**Protein composition of human blood plasma from sepsis and perioperative control patients**

Plasma was collected from adults with bacterial sepsis and from two perioperative control groups: surgical patients needing postoperative intensive or intermediate care, and elective surgical patients who did not, sampled before and after surgery. Undepleted plasma proteins were digested on magnetic beads and measured by data-independent label-free mass spectrometry. The samples from all groups are combined here to describe what the plasma of these hospital patients contains.

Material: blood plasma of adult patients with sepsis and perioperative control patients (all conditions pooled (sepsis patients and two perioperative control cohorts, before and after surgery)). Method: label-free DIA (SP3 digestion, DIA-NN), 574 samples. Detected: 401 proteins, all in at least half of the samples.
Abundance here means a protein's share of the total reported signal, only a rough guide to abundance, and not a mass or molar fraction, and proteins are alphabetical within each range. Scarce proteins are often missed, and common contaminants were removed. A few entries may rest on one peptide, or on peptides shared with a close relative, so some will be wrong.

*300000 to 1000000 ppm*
• ALB – Albumin [P02768]

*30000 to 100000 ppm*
• HP – Haptoglobin [P00738]
• IGHA1 – Immunoglobulin heavy constant alpha 1 [P01876]
• P0DOX5 – Immunoglobulin gamma-1 heavy chain
• SERPINA1 – Alpha-1-antitrypsin [P01009]

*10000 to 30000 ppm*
• A2M – Alpha-2-macroglobulin [P01023]
• APOA1 – Apolipoprotein A-I [P02647]
• C3 – Complement C3 [P01024]
• FGA – Fibrinogen alpha chain [P02671]
• FGB – Fibrinogen beta chain [P02675]
• FGG – Fibrinogen gamma chain [P02679]
• HPX – Hemopexin [P02790]
• IGHG2 – Immunoglobulin heavy constant gamma 2 [P01859]
• IGKC – Immunoglobulin kappa constant [P01834]
• P0DOX2 – Immunoglobulin alpha-2 heavy chain
• P0DOX7 – Immunoglobulin kappa light chain
• P0DOX8 – Immunoglobulin lambda-1 light chain
• SERPINA3 – Alpha-1-antichymotrypsin [P01011]
• TF – Serotransferrin [P02787]

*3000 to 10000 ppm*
• CLU – Clusterin [P10909]
• CP – Ceruloplasmin [P00450]
• CRP – C-reactive protein [P02741]
• GC – Vitamin D-binding protein [P02774]
• HBA1 – Hemoglobin subunit alpha [P69905]
• IGHG3 – Immunoglobulin heavy constant gamma 3 [P01860]
• IGHM – Immunoglobulin heavy constant mu [P01871]
• IGKV3-20 – Immunoglobulin kappa variable 3-20 [P01619]
• IGLC3 – Immunoglobulin lambda constant 3 [P0DOY3]
• IGLC7 – Immunoglobulin lambda constant 7 [A0M8Q6]
• KNG1 – Kininogen-1 [P01042]
• ORM1 – Alpha-1-acid glycoprotein 1 [P02763]
• SERPINC1 – Antithrombin-III [P01008]
• SERPING1 – Plasma protease C1 inhibitor [P05155]

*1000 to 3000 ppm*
• A1BG – Alpha-1B-glycoprotein [P04217]
• AHSG – Alpha-2-HS-glycoprotein [P02765]
• AMBP – Protein AMBP [P02760]
• APCS – Serum amyloid P-component [P02743]
• APOA2 – Apolipoprotein A-II [P02652]
• APOB – Apolipoprotein B-100 [P04114]
• APOE – Apolipoprotein E [P02649]
• APOH – Beta-2-glycoprotein 1 [P02749]
• C4A – Complement C4-A [P0C0L4]
• C4B – Complement C4-B [P0C0L5]
• C5 – Complement C5 [P01031]
• C9 – Complement component C9 [P02748]
• CFB – Complement factor B [P00751]
• CFH – Complement factor H [P08603]
• F2 – Prothrombin [P00734]
• FN1 – Fibronectin [P02751]
• HBB – Hemoglobin subunit beta [P68871]
• IGHG4 – Immunoglobulin heavy constant gamma 4 [P01861]
• IGHV3-15 – Immunoglobulin heavy variable 3-15 [A0A0B4J1V0]
• IGHV3-74 – Immunoglobulin heavy variable 3-74 [A0A0B4J1X5]
• IGKV2-30 – Immunoglobulin kappa variable 2-30 [P06310]
• IGKV3D-11/IGKV3-11 – Immunoglobulin kappa variable 3D-11 [A0A0A0MRZ8]
• IGKV4-1 – Immunoglobulin kappa variable 4-1 [P06312]
• IGLV1-47 – Immunoglobulin lambda variable 1-47 [P01700]
• IGLV3-9 – Immunoglobulin lambda variable 3-9 [A0A075B6K5]
• ITIH1 – Inter-alpha-trypsin inhibitor heavy chain H1 [P19827]
• ITIH2 – Inter-alpha-trypsin inhibitor heavy chain H2 [P19823]
• ITIH4 – Inter-alpha-trypsin inhibitor heavy chain H4 [Q14624]
• ORM2 – Alpha-1-acid glycoprotein 2 [P19652]
• PLG – Plasminogen [P00747]
• SAA1 – Serum amyloid A-1 protein [P0DJI8]
• SAA2 – Serum amyloid A-2 protein [P0DJI9]
• TTR – Transthyretin [P02766]
• VTN – Vitronectin [P04004]

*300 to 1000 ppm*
• ACTA1 – Actin, alpha skeletal muscle [P68133]
• ACTB/ACTG1 – Actin, cytoplasmic 1 [P60709]
• AFM – Afamin [P43652]
• AGT – Angiotensinogen [P01019]
• APOC1 – Apolipoprotein C-I [P02654]
• APOC3 – Apolipoprotein C-III [P02656]
• C1QA – Complement C1q subcomponent subunit A [P02745]
• C1QB – Complement C1q subcomponent subunit B [P02746]
• C1QC – Complement C1q subcomponent subunit C [P02747]
• C1R – Complement C1r subcomponent [P00736]
• C1S – Complement C1s subcomponent [P09871]
• C2 – Complement C2 [P06681]
• C4BPA – C4b-binding protein alpha chain [P04003]
• C6 – Complement component C6 [P13671]
• C7 – Complement component C7 [P10643]
• CD5L – CD5 antigen-like [O43866]
• CFI – Complement factor I [P05156]
• CPN2 – Carboxypeptidase N subunit 2 [P22792]
• F12 – Coagulation factor XII [P00748]
• GSN – Gelsolin [P06396]
• HPR – Haptoglobin-related protein [P00739]
• HRG – Histidine-rich glycoprotein [P04196]
• HYI – Putative hydroxypyruvate isomerase [Q5T013]
• IGHV3-7 – Immunoglobulin heavy variable 3-7 [P01780]
• IGHV6-1 – Immunoglobulin heavy variable 6-1 [A0A0B4J1U7]
• IGKV1-27 – Immunoglobulin kappa variable 1-27 [A0A075B6S5]
• IGKV1-6 – Immunoglobulin kappa variable 1-6 [A0A0C4DH72]
• IGKV1D-33/IGKV1-33 – Immunoglobulin kappa variable 1D-33 [P01593]
• IGKV3D-15 – Immunoglobulin kappa variable 3D-15 [A0A087WSY6]
• IGKV3D-20 – Immunoglobulin kappa variable 3D-20 [A0A0C4DH25]
• IGLV1-51 – Immunoglobulin lambda variable 1-51 [P01701]
• IGLV7-46 – Immunoglobulin lambda variable 7-46 [A0A075B6I9]
• IGLV8-61 – Immunoglobulin lambda variable 8-61 [A0A075B6I0]
• ITIH3 – Inter-alpha-trypsin inhibitor heavy chain H3 [Q06033]
• JCHAIN – Immunoglobulin J chain [P01591]
• LRG1 – Leucine-rich alpha-2-glycoprotein [P02750]
• PGLYRP2 – N-acetylmuramoyl-L-alanine amidase [Q96PD5]
• PON1 – Serum paraoxonase/arylesterase 1 [P27169]
• PROS1 – Vitamin K-dependent protein S [P07225]
• SAA4 – Serum amyloid A-4 protein [P35542]
• SERPINA6 – Corticosteroid-binding globulin [P08185]
• SERPIND1 – Heparin cofactor 2 [P05546]
• SERPINF1 – Pigment epithelium-derived factor [P36955]
• SERPINF2 – Alpha-2-antiplasmin [P08697]

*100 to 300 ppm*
• ABCB9 – ABC-type oligopeptide transporter ABCB9 [Q9NP78]
• APOA4 – Apolipoprotein A-IV [P06727]
• APOD – Apolipoprotein D [P05090]
• APOL1 – Apolipoprotein L1 [O14791]
• APOM – Apolipoprotein M [O95445]
• AZGP1 – Zinc-alpha-2-glycoprotein [P25311]
• C1RL – Complement C1r subcomponent-like protein [Q9NZP8]
• C8A – Complement component C8 alpha chain [P07357]
• C8B – Complement component C8 beta chain [P07358]
• C8G – Complement component C8 gamma chain [P07360]
• CFD – Complement factor D [P00746]
• CPB2 – Carboxypeptidase B2 [Q96IY4]
• CPN1 – Carboxypeptidase N catalytic chain [P15169]
• F10 – Coagulation factor X [P00742]
• F9 – Coagulation factor IX [P00740]
• FBLN1 – Fibulin-1 [P23142]
• FCN3 – Ficolin-3 [O75636]
• GPX3 – Glutathione peroxidase 3 [P22352]
• HABP2 – Factor VII-activating protease [Q14520]
• IGFALS – Insulin-like growth factor-binding protein complex acid labile subunit [P35858]
• IGHV3-33 – Immunoglobulin heavy variable 3-33 [P01772]
• IGHV3-49 – Immunoglobulin heavy variable 3-49 [A0A0A0MS15]
• IGHV4-4 – Immunoglobulin heavy variable 4-4 [A0A075B6R2]
• IGHV5-51 – Immunoglobulin heavy variable 5-51 [A0A0C4DH38]
• IGKV1-16 – Immunoglobulin kappa variable 1-16 [P04430]
• IGKV1-17 – Immunoglobulin kappa variable 1-17 [P01599]
• IGKV1-39/IGKV1D-39 – Immunoglobulin kappa variable 1-39 [P01597]
• IGKV1-5 – Immunoglobulin kappa variable 1-5 [P01602]
• IGKV2-28/IGKV2D-28 – Immunoglobulin kappa variable 2-28 [A0A075B6P5]
• IGLV1-40 – Immunoglobulin lambda variable 1-40 [P01703]
• IGLV2-14 – Immunoglobulin lambda variable 2-14 [P01704]
• IGLV3-10 – Immunoglobulin lambda variable 3-10 [A0A075B6K4]
• IGLV3-27 – Immunoglobulin lambda variable 3-27 [P01718]
• KLKB1 – Plasma kallikrein [P03952]
• LBP – Lipopolysaccharide-binding protein [P18428]
• LGALS3BP – Galectin-3-binding protein [Q08380]
• LUM – Lumican [P51884]
• P0DOX3 – Immunoglobulin delta heavy chain
• P0DOX6 – Immunoglobulin mu heavy chain
• PON3 – Serum paraoxonase/lactonase 3 [Q15166]
• PPBP – Platelet basic protein [P02775]
• RBP4 – Retinol-binding protein 4 [P02753]
• SERPINA4 – Kallistatin [P29622]
• SERPINA7 – Thyroxine-binding globulin [P05543]
• VWF – von Willebrand factor [P04275]

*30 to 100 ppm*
• ACTBL2 – Beta-actin-like protein 2 [Q562R1]
• APOC2 – Apolipoprotein C-II [P02655]
• APOC4 – Apolipoprotein C-IV [P55056]
• ATRN – Attractin [O75882]
• BTD – Biotinidase [P43251]
• CA1 – Carbonic anhydrase 1 [P00915]
• CD14 – Monocyte differentiation antigen CD14 [P08571]
• CFHR1 – Complement factor H-related protein 1 [Q03591]
• CFHR2 – Complement factor H-related protein 2 [P36980]
• CLEC3B – Tetranectin [P05452]
• CNDP1 – Beta-Ala-His dipeptidase [Q96KN2]
• CST3 – Cystatin-C [P01034]
• F13A1 – Coagulation factor XIII A chain [P00488]
• F13B – Coagulation factor XIII B chain [P05160]
• F5 – Coagulation factor V [P12259]
• FCGR3A – Low affinity immunoglobulin gamma Fc region receptor III-A [P08637]
• FETUB – Fetuin-B [Q9UGM5]
• FGL1 – Fibrinogen-like protein 1 [Q08830]
• GPLD1 – Phosphatidylinositol-glycan-specific phospholipase D [P80108]
• HBD – Hemoglobin subunit delta [P02042]
• IGFBP3 – Insulin-like growth factor-binding protein 3 [P17936]
• IGHV1-2 – Immunoglobulin heavy variable 1-2 [P23083]
• IGHV1-69 – Immunoglobulin heavy variable 1-69 [P01742]
• IGHV2-26 – Immunoglobulin heavy variable 2-26 [A0A0B4J1V2]
• IGHV2-5 – Immunoglobulin heavy variable 2-5 [P01817]
• IGHV3-64D – Immunoglobulin heavy variable 3-64D [A0A0J9YX35]
• IGHV4-28 – Immunoglobulin heavy variable 4-28 [A0A0C4DH34]
• IGHV4-30-2 – Immunoglobulin heavy variable 4-30-2 [A0A087WSY4]
• IGHV4-39 – Immunoglobulin heavy variable 4-39 [P01824]
• IGHV5-10-1 – Immunoglobulin heavy variable 5-10-1 [A0A0J9YXX1]
• IGKJ1 – Immunoglobulin kappa joining 1 [A0A0A0MT89]
• IGKV1-8 – Immunoglobulin kappa variable 1-8 [A0A0C4DH67]
• IGKV1D-13/IGKV1-13 – Immunoglobulin kappa variable 1D-13 [A0A0B4J2D9]
• IGKV1D-16 – Immunoglobulin kappa variable 1D-16 [P01601]
• IGKV2-24 – Immunoglobulin kappa variable 2-24 [A0A0C4DH68]
• IGKV2D-29 – Immunoglobulin kappa variable 2D-29 [A0A075B6S2]
• IGKV6-21 – Immunoglobulin kappa variable 6-21 [A0A0C4DH24]
• IGLL1 – Immunoglobulin lambda-like polypeptide 1 [P15814]
• IGLV2-18 – Immunoglobulin lambda variable 2-18 [A0A075B6J9]
• IGLV2-8 – Immunoglobulin lambda variable 2-8 [P01709]
• IGLV3-19 – Immunoglobulin lambda variable 3-19 [P01714]
• IGLV3-21 – Immunoglobulin lambda variable 3-21 [P80748]
• IGLV4-69 – Immunoglobulin lambda variable 4-69 [A0A075B6H9]
• IGLV9-49 – Immunoglobulin lambda variable 9-49 [A0A0B4J1Y8]
• LPA – Apolipoprotein(a) [P08519]
• LYZ – Lysozyme C [P61626]
• MAN1C1 – Mannosyl-oligosaccharide 1,2-alpha-mannosidase IC [Q9NR34]
• MASP1 – Mannan-binding lectin serine protease 1 [P48740]
• MASP2 – Mannan-binding lectin serine protease 2 [O00187]
• MBL2 – Mannose-binding protein C [P11226]
• MST1 – Hepatocyte growth factor-like protein [P26927]
• PF4 – Platelet factor 4 [P02776]
• PLTP – Phospholipid transfer protein [P55058]
• POTEE – POTE ankyrin domain family member E [Q6S8J3]
• PRG4 – Proteoglycan 4 [Q92954]
• PROC – Vitamin K-dependent protein C [P04070]
• PZP – Pregnancy zone protein [P20742]
• QSOX1 – Sulfhydryl oxidase 1 [O00391]
• S100A8 – Protein S100-A8 [P05109]
• S100A9 – Protein S100-A9 [P06702]
• SELENOP – Selenoprotein P [P49908]
• SERPINA10 – Protein Z-dependent protease inhibitor [Q9UK55]
• SHBG – Sex hormone-binding globulin [P04278]
• TGFBI – Transforming growth factor-beta-induced protein ig-h3 [Q15582]
• THBS1 – Thrombospondin-1 [P07996]
• TTN – Titin [Q8WZ42]

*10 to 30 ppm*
• ADIPOQ – Adiponectin [Q15848]
• ALDOA – Fructose-bisphosphate aldolase A [P04075]
• APMAP – Adipocyte plasma membrane-associated protein [Q9HDC9]
• APOF – Apolipoprotein F [Q13790]
• B2M – Beta-2-microglobulin [P61769]
• BCHE – Cholinesterase [P06276]
• C4BPB – C4b-binding protein beta chain [P20851]
• CA2 – Carbonic anhydrase 2 [P00918]
• CAT – Catalase [P04040]
• CD44 – CD44 antigen [P16070]
• CDH5 – Cadherin-5 [P33151]
• CFHR3 – Complement factor H-related protein 3 [Q02985]
• CFHR4 – Complement factor H-related protein 4 [Q92496]
• CFHR5 – Complement factor H-related protein 5 [Q9BXR6]
• CFL1 – Cofilin-1 [P23528]
• COMP – Cartilage oligomeric matrix protein [P49747]
• CRTAC1 – Cartilage acidic protein 1 [Q9NQ79]
• ECM1 – Extracellular matrix protein 1 [Q16610]
• EFEMP1 – EGF-containing fibulin-like extracellular matrix protein 1 [Q12805]
• F11 – Coagulation factor XI [P03951]
• FCGBP – IgGFc-binding protein [Q9Y6R7]
• FCN2 – Ficolin-2 [Q15485]
• FLNA – Filamin-A [P21333]
• GAPDH – Glyceraldehyde-3-phosphate dehydrogenase [P04406]
• GP1BA – Platelet glycoprotein Ib alpha chain [P07359]
• H4C1 – Histone H4 [P62805]
• HGFAC – Hepatocyte growth factor activator serine protease [Q04756]
• HSPA5 – Endoplasmic reticulum chaperone BiP [P11021]
• IGFBP2 – Insulin-like growth factor-binding protein 2 [P18065]
• IGHV1-18 – Immunoglobulin heavy variable 1-18 [A0A0C4DH31]
• IGHV1-24 – Immunoglobulin heavy variable 1-24 [A0A0C4DH33]
• IGHV1-46 – Immunoglobulin heavy variable 1-46 [P01743]
• IGHV2-70D – Immunoglobulin heavy variable 2-70D [A0A0C4DH43]
• IGHV3-23 – Immunoglobulin heavy variable 3-23 [P01764]
• IGHV3-35 – Probable non-functional immunoglobulin heavy variable 3-35 [A0A0C4DH35]
• IGHV3-38 – Probable non-functional immunoglobulin heavy variable 3-38 [A0A0C4DH36]
• IGHV3-38-3 – Probable non-functional immunoglobulin heavy variable 3-38-3 [P0DTE1]
• IGHV3-72 – Immunoglobulin heavy variable 3-72 [A0A0B4J1Y9]
• IGKV1-12/IGKV1D-12 – Immunoglobulin kappa variable 1-12 [A0A0C4DH73]
• IGKV6D-21 – Immunoglobulin kappa variable 6D-21 [A0A0A0MT36]
• IGLV1-36 – Immunoglobulin lambda variable 1-36 [A0A0B4J1U3]
• IGLV2-11 – Immunoglobulin lambda variable 2-11 [P01706]
• IGLV7-43 – Immunoglobulin lambda variable 7-43 [P04211]
• LCAT – Phosphatidylcholine-sterol acyltransferase [P04180]
• LCP1 – Plastin-2 [P13796]
• LTF – Lactotransferrin [P02788]
• MAN1A1 – Mannosyl-oligosaccharide 1,2-alpha-mannosidase IA [P33908]
• MYH9 – Myosin-9 [P35579]
• PFN1 – Profilin-1 [P07737]
• PIGR – Polymeric immunoglobulin receptor [P01833]
• PPIA – Peptidyl-prolyl cis-trans isomerase A [P62937]
• PRDX2 – Peroxiredoxin-2 [P32119]
• PROZ – Vitamin K-dependent protein Z [P22891]
• RAP1B – Ras-related protein Rap-1b [P61224]
• SELL – L-selectin [P14151]
• SERPINA5 – Plasma serine protease inhibitor [P05154]
• TFRC – Transferrin receptor protein 1 [P02786]
• THBS4 – Thrombospondin-4 [P35443]
• TLN1 – Talin-1 [Q9Y490]
• TPM4 – Tropomyosin alpha-4 chain [P67936]
• VCAM1 – Vascular cell adhesion protein 1 [P19320]
• VCL – Vinculin [P18206]
• VIM – Vimentin [P08670]
• YWHAZ – 14-3-3 protein zeta/delta [P63104]

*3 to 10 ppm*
• ACTN1 – Alpha-actinin-1 [P12814]
• ALDOB – Fructose-bisphosphate aldolase B [P05062]
• ANG – Angiogenin [P03950]
• ANPEP – Aminopeptidase N [P15144]
• BLVRB – Flavin reductase (NADPH) [P30043]
• CALR – Calreticulin [P27797]
• CAMP – Cathelicidin antimicrobial peptide [P49913]
• CAVIN2 – Caveolae-associated protein 2 [O95810]
• CETP – Cholesteryl ester transfer protein [P11597]
• CHI3L1 – Chitinase-3-like protein 1 [P36222]
• CHL1 – Neural cell adhesion molecule L1-like protein [O00533]
• COL18A1 – Collagen alpha-1(XVIII) chain [P39060]
• COL6A3 – Collagen alpha-3(VI) chain [P12111]
• COLEC11 – Collectin-11 [Q9BWP8]
• CTSD – Cathepsin D [P07339]
• DBH – Dopamine beta-hydroxylase [P09172]
• ENO1 – Alpha-enolase [P06733]
• ENPP2 – Autotaxin [Q13822]
• F7 – Coagulation factor VII [P08709]
• FERMT3 – Fermitin family homolog 3 [Q86UX7]
• GGH – Gamma-glutamyl hydrolase [Q92820]
• GSTO1 – Glutathione S-transferase omega-1 [P78417]
• H2BC21 – Histone H2B type 2-E [Q16778]
• HSP90B1 – Endoplasmin [P14625]
• HSPA8 – Heat shock cognate 71 kDa protein [P11142]
• ICAM1 – Intercellular adhesion molecule 1 [P05362]
• IGFBP4 – Insulin-like growth factor-binding protein 4 [P22692]
• IGFBP6 – Insulin-like growth factor-binding protein 6 [P24592]
• IGHV1-3 – Immunoglobulin heavy variable 1-3 [A0A0C4DH29]
• IGHV1-69D – Immunoglobulin heavy variable 1-69D [A0A0B4J2H0]
• IGHV1-8 – Immunoglobulin heavy variable 1-8 [P0DP01]
• IGHV3-9 – Immunoglobulin heavy variable 3-9 [P01782]
• IGKV1-37/IGKV1D-37 – Probable non-functional immunoglobulinn kappa variable 1-37 [A0A075B6S9]
• IGKV1D-8 – Immunoglobulin kappa variable 1D-8 [A0A087WSZ0]
• IGLC1 – Immunoglobulin lambda constant 1 [P0CG04]
• IGLV10-54 – Immunoglobulin lambda variable 10-54 [A0A075B6I4]
• IGLV2-23 – Immunoglobulin lambda variable 2-23 [P01705]
• IGLV3-25 – Immunoglobulin lambda variable 3-25 [P01717]
• IGLV5-39 – Immunoglobulin lambda variable 5-39 [A0A0G2JS06]
• IGLV5-45 – Immunoglobulin lambda variable 5-45 [A0A087WSX0]
• INHBC – Inhibin beta C chain [P55103]
• ITGA2B – Integrin alpha-IIb [P08514]
• LAMP2 – Lysosome-associated membrane glycoprotein 2 [P13473]
• LDHA – L-lactate dehydrogenase A chain [P00338]
• LDHB – L-lactate dehydrogenase B chain [P07195]
• LILRA3 – Leukocyte immunoglobulin-like receptor subfamily A member 3 [Q8N6C8]
• MGP – Matrix Gla protein [P08493]
• MINPP1 – Multiple inositol polyphosphate phosphatase 1 [Q9UNW1]
• MMRN2 – Multimerin-2 [Q9H8L6]
• MSN – Moesin [P26038]
• NID1 – Nidogen-1 [P14543]
• NRP1 – Neuropilin-1 [O14786]
• PCYOX1 – Prenylcysteine oxidase 1 [Q9UHG3]
• PDIA3 – Protein disulfide-isomerase A3 [P30101]
• PEPD – Xaa-Pro dipeptidase [P12955]
• PI16 – Peptidase inhibitor 16 [Q6UXB8]
• PKM – Pyruvate kinase PKM [P14618]
• PLA2G7 – Platelet-activating factor acetylhydrolase [Q13093]
• PLXDC2 – Plexin domain-containing protein 2 [Q6UX71]
• PROCR – Endothelial protein C receptor [Q9UNN8]
• PRTN3 – Myeloblastin [P24158]
• PTGDS – Prostaglandin-H2 D-isomerase [P41222]
• PVR – Poliovirus receptor [P15151]
• SH3BGRL3 – SH3 domain-binding glutamic acid-rich-like protein 3 [Q9H299]
• SLC4A1 – Band 3 anion transport protein [P02730]
• SOD3 – Extracellular superoxide dismutase [Cu-Zn] [P08294]
• TAGLN2 – Transgelin-2 [P37802]
• TIMP1 – Metalloproteinase inhibitor 1 [P01033]
• TKT – Transketolase [P29401]
• TNC – Tenascin [P24821]
• TNXB – Tenascin-X [P22105]
• TUBA1C – Tubulin alpha-1C chain [Q9BQE3]
• TUBA4A – Tubulin alpha-4A chain [P68366]
• TUBB1 – Tubulin beta-1 chain [Q9H4B7]
• VASN – Vasorin [Q6EMK4]
• VNN1 – Pantetheinase [O95497]

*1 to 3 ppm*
• ADAMTS13 – A disintegrin and metalloproteinase with thrombospondin motifs 13 [Q76LX8]
• B4GALT1 – Beta-1,4-galactosyltransferase 1 [P15291]
• COL6A1 – Collagen alpha-1(VI) chain [P12109]
• COLEC10 – Collectin-10 [Q9Y6Z7]
• CSF1R – Macrophage colony-stimulating factor 1 receptor [P07333]
• CTBS – Di-N-acetylchitobiase [Q01459]
• FAM20C – Extracellular serine/threonine protein kinase FAM20C [Q8IXL6]
• GANAB – Neutral alpha-glucosidase AB [Q14697]
• GLIPR2 – Golgi-associated plant pathogenesis-related protein 1 [Q9H4G4]
• GNPTG – N-acetylglucosamine-1-phosphotransferase subunit gamma [Q9UJJ9]
• GP1BB – Platelet glycoprotein Ib beta chain [P13224]
• HSPA6 – Heat shock 70 kDa protein 6 [P17066]
• HSPG2 – Basement membrane-specific heparan sulfate proteoglycan core protein [P98160]
• IGHV3-43 – Immunoglobulin heavy variable 3-43 [A0A0B4J1X8]
• IGLV4-60 – Immunoglobulin lambda variable 4-60 [A0A075B6I1]
• IL1RAP – Interleukin-1 receptor accessory protein [Q9NPH3]
• LMAN2 – Vesicular integral-membrane protein VIP36 [Q12907]
• LRP1 – Prolow-density lipoprotein receptor-related protein 1 [Q07954]
• MCAM – Cell surface glycoprotein MUC18 [P43121]
• OAF – Out at first protein homolog [Q86UD1]
• OLFM1 – Noelin [Q99784]
• P4HB – Protein disulfide-isomerase [P07237]
• PARK7 – Parkinson disease protein 7 [Q99497]
• PCOLCE – Procollagen C-endopeptidase enhancer 1 [Q15113]
• PCSK9 – Proprotein convertase subtilisin/kexin type 9 [Q8NBP7]
• PTPRG – Receptor-type tyrosine-protein phosphatase gamma [P23470]
• RARRES2 – Retinoic acid receptor responder protein 2 [Q99969]
• RNASE4 – Ribonuclease 4 [P34096]
• ROBO4 – Roundabout homolog 4 [Q8WZ75]
• SERPINA11 – Serpin A11 [Q86U17]
• SPARCL1 – SPARC-like protein 1 [Q14515]
• TALDO1 – Transaldolase [P37837]
• TUBB – Tubulin beta chain [P07437]

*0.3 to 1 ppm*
• AOC3 – Amine oxidase [copper-containing] 3 [Q16853]
• DSG2 – Desmoglein-2 [Q14126]
• GSR – Glutathione reductase, mitochondrial [P00390]
• ICOSLG – ICOS ligand [O75144]
• IGHV3-13 – Immunoglobulin heavy variable 3-13 [P01766]
• INHBE – Inhibin beta E chain [P58166]

Albumin leads the list, followed by immunoglobulins, haptoglobin, alpha-1-antitrypsin and the three fibrinogen chains, as expected for plasma that has not been depleted of its abundant proteins. Acute-phase proteins such as alpha-1-antichymotrypsin and alpha-1-acid glycoprotein are prominent, C-reactive protein is present at a moderate share, and LBP is detected at a much lower share, consistent with many of the patients being septic or recovering from surgery. Hemoglobin chains are also present, which can reflect hemolysis during sampling. The percentages are shares of the total signal, not absolute amounts. The samples are repeats from fewer individuals, because control patients were sampled before and after surgery, so they are not all independent.